CD5 interaction partners in mouse CD4+ T cells after 30 s of CD3 and CD4 cross-linking

CD5 is an inhibitory co-receptor on T cells that becomes tyrosine-phosphorylated after T cell receptor (TCR) engagement and recruits signalling proteins. CD4+ T cells from mice expressing endogenous CD5 with a C-terminal One-Strep-tag were activated for two days, rested in IL-2, and then stimulated for 30 seconds by cross-linking anti-CD3 and anti-CD4 antibodies. CD5 complexes were isolated on Strep-Tactin beads and compared with pull-downs from identically treated wild-type cells.

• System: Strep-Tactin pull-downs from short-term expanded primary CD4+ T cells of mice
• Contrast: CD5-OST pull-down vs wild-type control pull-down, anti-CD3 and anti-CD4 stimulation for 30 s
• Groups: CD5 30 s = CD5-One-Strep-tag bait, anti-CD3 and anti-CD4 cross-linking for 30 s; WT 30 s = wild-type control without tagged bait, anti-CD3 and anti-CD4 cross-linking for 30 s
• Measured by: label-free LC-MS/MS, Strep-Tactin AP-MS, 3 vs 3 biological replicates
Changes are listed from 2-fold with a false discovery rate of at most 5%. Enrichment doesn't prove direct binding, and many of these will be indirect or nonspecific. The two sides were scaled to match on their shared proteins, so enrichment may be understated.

Of 646 proteins tested, 183 were enriched.

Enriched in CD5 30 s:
• Cd5 [2400×, q=4e-08]
• Cand1 [310×, q=0.0004]
• Ipo5 [290×, q=6e-05]
• Xpo1 [210×, q=0.0003]
• Cse1l [170×, q=4e-05]
• Ipo7 [160×, q=0.0002]
• Ubash3a [66×, q=0.0004]
• Tnpo1 [40×, q=0.0001]
• Snx1 [34×, q=0.0001]
• Lrpprc [27×, q=7e-05]
• Eif4g2 [27×, q=0.001]
• Umps [23×, q=0.0002]
• Kpnb1 [22×, q=0.0002]
• Ecpas [20×, q=0.002]
• Psmd5 [18×, q=0.0004]
• Eif4g1 [17×, q=0.003]
• Rap1gds1 [17×, q=0.002]
• Rpn2 [16×, q=0.005]
• Mlec [16×, q=0.0004]
• Ankrd13a [15×, q=0.003]
• Atp2a2 [14×, q=0.002]
• Gvin1 [14×, q=0.0003]
• Rasal3 [12×, q=0.003]
• Golga7 [12×, q=0.0004]
• Sting1 [12×, q=0.005]
• Iqgap1 [12×, q=0.0004]
• Fmnl1 [11×, q=0.002]
• Arhgap45 [10×, q=0.0004]
• Bax [10×, q=0.003]
• Bzw1 [10×, q=0.0004]
• Rab10 [9.5×, q=0.0004]
• Tln1 [9.3×, q=0.001]
• Canx [9.2×, q=0.0001]
• Trap1 [8.6×, q=0.01]
• Ppp6r1 [8.5×, q=0.007]
• Cyrib [8.4×, q=0.001]
• Hadha [8.2×, q=0.002]
• Stat5a [8.1×, q=0.006]
• Sec22b [8.1×, q=0.003]
• Copb1 [8×, q=0.009]
• Slc25a3 [7.5×, q=0.006]
• Rab7a [7.3×, q=0.001]
• Atp1a1 [7.3×, q=0.01]
• Khsrp [7.1×, q=0.002]
• Rab2a [6.9×, q=0.001]
• Copg1 [6.9×, q=0.004]
• H2-K1 [6.7×, q=0.003]
• Pdcd4 [6.6×, q=0.007]
• COX2 [6.5×, q=0.0004]
• Usp5 [6.4×, q=0.004]
• Pfkp [6.3×, q=0.002]
• Kpna2 [6.2×, q=0.002]
• Tap2 [6.1×, q=0.01]
• Ssr1 [6.1×, q=0.03]
• Calu [6.1×, q=0.002]
• Lman2 [6×, q=0.004]
• Rab1b [6×, q=0.002]
• Raver1 [5.7×, q=0.01]
• Copa [5.6×, q=0.006]
• Dnaja1 [5.5×, q=0.04]
• Ubr4 [5.5×, q=0.009]
• Atxn10 [5.4×, q=0.01]
• Ddb1 [5.2×, q=0.004]
• Ndufa10 [5.1×, q=0.007]
• Tardbp [5.1×, q=0.005]
• Itgal [4.9×, q=0.01]
• Dnaja2 [4.7×, q=0.01]
• Mad2l1 [4.7×, q=0.03]
• Far1 [4.7×, q=0.005]
• C1qbp [4.7×, q=0.002]
• Lnpep [4.7×, q=0.02]
• Gcn1 [4.7×, q=0.008]
• Slc25a12 [4.7×, q=0.04]
• Ranbp1 [4.5×, q=0.04]
• Hadhb [4.5×, q=0.01]
• Spn [4.5×, q=0.004]
• Dgka [4.5×, q=0.01]
• Uqcrc1 [4.4×, q=0.002]
• Ppp2r1a [4.4×, q=0.001]
• Timm50 [4.3×, q=0.006]
• Ddost [4.3×, q=0.01]
• Tgtp1/Tgtp2 [4.3×, q=0.006]
• Cd48 [4.3×, q=0.003]
• Slc2a3 [4.2×, q=0.01]
• Sfxn1 [4.2×, q=0.02]
• Trip13 [4.2×, q=0.003]
• Slc25a5 [4.1×, q=0.003]
• Bcap31 [4.1×, q=0.01]
• Tuba4a [4.1×, q=0.002]
• Snx5 [3.9×, q=0.02]
• Sympk [3.9×, q=0.002]
• Tuba1a/Tuba3a [3.9×, q=0.005]
• Tubb4b [3.6×, q=0.002]
• Arl6ip5 [3.5×, q=0.03]
• Arhgef6 [3.5×, q=0.01]
• Copb2 [3.5×, q=0.01]
• Uggt1 [3.5×, q=0.01]
• Ndufs1 [3.4×, q=0.01]
• Rab8a [3.4×, q=0.006]
• Tmed10 [3.4×, q=0.02]
• Spcs3 [3.3×, q=0.03]
• Nfkb1 [3.2×, q=0.01]
• Ipo11 [3.1×, q=0.02]
• Glipr2 [3.1×, q=0.006]
• Lmnb1 [3.1×, q=0.04]
• Rasgrp2 [3×, q=0.02]
• Nap1l1 [3×, q=0.006]
• Lbr [3×, q=0.02]
• Emd [3×, q=0.02]
• Hacd3 [2.9×, q=0.02]
• Cltc [2.9×, q=0.006]
• Lrrc59 [2.9×, q=0.04]
• Tubb5 [2.9×, q=0.002]
• Rab11b/Rab11a [2.8×, q=0.01]
• Tuba1b [2.8×, q=0.002]
• Eif5 [2.7×, q=0.04]
• Rab8b [2.7×, q=0.02]
• Ruvbl1 [2.7×, q=0.005]
• Rpn1 [2.6×, q=0.02]
• Psmd8 [2.6×, q=0.01]
• Clint1 [2.6×, q=0.02]
• Sec61a1 [2.5×, q=0.02]
• Tmed5 [2.5×, q=0.02]
• Atp1b3 [2.5×, q=0.008]
• Gnb2 [2.5×, q=0.01]
• Itgb2 [2.4×, q=0.02]
• Spcs2 [2.4×, q=0.02]
• Lcp1 [2.4×, q=0.01]
• Nap1l4 [2.4×, q=0.03]
• Irgd [2.4×, q=0.02]
• Xpo4 [2.3×, q=0.03]
• Esyt1 [2.3×, q=0.02]
• Rab5c [2.3×, q=0.04]
• Igtp [2.3×, q=0.02]
• Get3 [2.2×, q=0.03]
• Scfd1 [2.2×, q=0.04]
• Sugt1 [2.2×, q=0.04]
• Ptprc [2.2×, q=0.008]
• Satb1 [2.1×, q=0.02]
• Gimap4 [2.1×, q=0.04]
• Stip1 [2.1×, q=0.04]
• Cyc1 [2.1×, q=0.05]
• Stat1 [2×, q=0.01]
• Rac2/Rac1 [2×, q=0.01]
• Ruvbl2 [2×, q=0.02]
• Hnrnpf [2×, q=0.03]

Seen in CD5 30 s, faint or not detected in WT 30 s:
• Zdhhc18 [3/3 replicates]
• Tmx1 [3/3 replicates]
• Acbd3 [3/3 replicates]
• Usp9x [3/3 replicates]
• Ipo4 [3/3 replicates]
• Ly9 [3/3 replicates]
• Irgm1 [3/3 replicates]
• Cd6 [3/3 replicates]
• Elmo1 [3/3 replicates]
• Dock2 [3/3 replicates]
• Pals2 [3/3 replicates]
• Hmox2 [3/3 replicates]
• Plin3 [3/3 replicates]
• Ppp2r1b [3/3 replicates]
• Gm12250 [3/3 replicates]
• Snx6 [3/3 replicates]
• Hat1 [3/3 replicates]
• Srrm2 [3/3 replicates]
• Nup93 [3/3 replicates]
• Cwc22 [3/3 replicates]
• Nbeal2 [3/3 replicates]
• Tor1aip1 [3/3 replicates]
• B4galnt1 [3/3 replicates]
• Atp2a3 [3/3 replicates]
• Sacm1l [3/3 replicates]
• Cul2 [3/3 replicates]
• Stk17b [3/3 replicates]
• Rap2c/Rap2a [3/3 replicates]
• Xpo5 [3/3 replicates]
• Golt1b [3/3 replicates]
• Cybc1 [3/3 replicates]
• Tnpo3 [3/3 replicates]
• Nucb1 [3/3 replicates]
• Ric8a [3/3 replicates]
• Cbl [3/3 replicates]
• Gapvd1 [3/3 replicates]
• Dpm1 [3/3 replicates]

The phosphatase UBASH3A (STS-2), a negative regulator of TCR signalling, is strongly enriched, and the related receptor CD6 is detected only in the tagged pull-downs. Nuclear transport receptors and CAND1 rank among the top co-purifying proteins regardless of stimulation.